RPA2 (Replication protein A2), Equus caballus

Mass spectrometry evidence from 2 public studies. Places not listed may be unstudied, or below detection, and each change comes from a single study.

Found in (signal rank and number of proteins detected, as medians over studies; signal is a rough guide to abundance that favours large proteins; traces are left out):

common digital extensor tendon [no. 2200 of 3800 (1 study)]
deep digital flexor tendon [no. 2400 of 3900 (1 study)]
superficial digital flexor tendon [no. 2600 of 4600 (1 study)]
left atrium [no. 3000 of 4500 (1 study)]
right ventricle [no. 3100 of 4600 (1 study)]
right atrium [no. 3200 of 4800 (1 study)]